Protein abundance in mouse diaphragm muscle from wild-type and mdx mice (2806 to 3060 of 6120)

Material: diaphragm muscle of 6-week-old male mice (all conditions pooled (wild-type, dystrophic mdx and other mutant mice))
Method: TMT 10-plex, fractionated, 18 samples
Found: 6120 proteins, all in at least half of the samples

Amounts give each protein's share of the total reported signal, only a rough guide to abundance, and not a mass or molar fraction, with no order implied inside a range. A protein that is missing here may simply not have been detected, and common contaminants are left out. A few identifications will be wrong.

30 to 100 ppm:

Aak1
Abcb10
Acan
Acsl5
Ado
Adprs
Aimp2
Aip
Akap8
Alpk2
Amy1
Arfgap3
Arhgap25
Arhgap45
Asb2
Asns
Atp5if1
Atp5mf
Bola3
Brd4
Brk1
Btf3l4
Bud31
C2cd2
C8g
Ca4
Card11
Cars2
Cc2d1b
Ccdc12
Ccdc6
Ccz1
Cd34
Cd38
Cd59a
Cd81
Cdk11b
Cdkn1b
Cgnl1
Chchd4
Chid1
Chmp1b1/Chmp1b2
Chmp3
Chmp7
Clcc1
Cog2
Cog4
Cog7
Commd3
Copg2
Cox14
Cpsf7
Cpxm2
Cr1l
Csnk2a2
Cttnbp2nl
Cybb
Dcakd
Dhx30
Dnajc1
Dnajc28
Dohh
Dusp29
Eef1e1
Efr3a
Eif4e3
Elac2
Elp3
Erlin1
Exoc1
Faf2
Fbxo30
Fkbp11
Fstl1
Galk1
Gatm
Ggct
Gltp
Gnai3
Gnao1
Golph3
Gpm6a
Gpx7
Gsdma/Gsdma2
Gsdmd
Gstt3
Gtf2f1
H2-Aa
Hdhd2
Hdhd3
Hectd3
Hmg20a
Hs1bp3
Ifi211
Igfbp7
Ik
Ikbkb
Ikbkg
Inpp1
Insr
Isca1
Isoc2a
Isy1
Ivns1abp
Kiaa1671
Lancl1
Lgals3bp
Lgals9
Lipt1
Lman2l
Lrrc20
Lrrc8c
Lrrfip1
Lsm12
Lsm14a
Lsm2
Ltf
Lztfl1
Map3k4
Mapre3
Mark2
Mcl1
Mfap1b/Mfap1a
Mfge8
Mmab
Mospd1
Mrpl10
Mrpl15
Mrpl24
Mrpl32
Mrpl54
Mrps28
Mrps6
Msln
Msrb3
Mtpap
Mycbp
Mycbp2
Myh6
Ncoa5
Nfia
Nfic
Nfkb2
Ngly1
Nop16
Nrbp1
Nt5c1a
Nudcd2
Nudcd3
Nup214
Nup62
Otud4
Oxr1
Papss1
Papss2
Pars2
Pcolce
Pdcd6
Pdcl3
Pde12
Pdia5
Pdlim4
Pfdn1
Pfdn5
Pigt
Pin4
Plgrkt
Plxdc2
Pnkp
Pnpo
Pon2
Popdc1
Ppcs
Ppil1
Ppp4r2
Ppp6r1
Prkca
Prp4k
Psmb6
Psmb8
Ptrhd1
Q6PIU9 (Uncharacterized protein FLJ45252 homolog)
Rab5c
Rabep2
Rbm28
Rbm39
Rbp4
Rpap3
Rpl28
Rpl35
Rpl36
Rps23
Rps25
Rsl1d1
RtcA
Scn1b
Sdhaf4
Septin5
Sf3a2
Sfr1
Sgcg
Sh3bp1
Slc20a2
Slc25a1
Slc39a7
Smpx
Snrpa1
Snrpd1
Sos1
Sra1
Srsf9
Stag2
Stk24
Strn
Sumo1
Sumo2
Syk
Tango2
Tbcd
Tceal7
Tfeb
Thoc1
Thoc2
Thumpd1
Thyn1
Tial1
Tigar
Tkfc
Tmlhe
Tmtc3
Tmx1
Tmx4
Tnik
Trappc6b
Triap1
Trim7
Trio
U2af1
U2surp
Uba5
Ube2f
Ubxn1
Ufc1
Unc45a
Uros
Usp10
Usp2
Vat1l
Vps45
Vta1
Washc5
Wdfy1
Wdr18
Xrcc5
Zpr1